== 3-oxoacyl-[acyl-carrier protein] synthase 2 KasB (kasB) in Mycobacterium marinum ==

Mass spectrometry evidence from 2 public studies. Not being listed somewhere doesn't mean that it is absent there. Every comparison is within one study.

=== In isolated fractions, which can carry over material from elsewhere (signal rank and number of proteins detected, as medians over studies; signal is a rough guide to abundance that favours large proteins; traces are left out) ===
* cultured cells, culture medium [#99 of 1800 (1 study)]
* cultured cells, cell surface [#100 of 1500 (1 study)]

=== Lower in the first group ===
* pecA deletion vs wild type [surface-associated protein fraction (Genapol X-080 extract) of Mycobacterium marinum cultures]: 1.9x (n=3)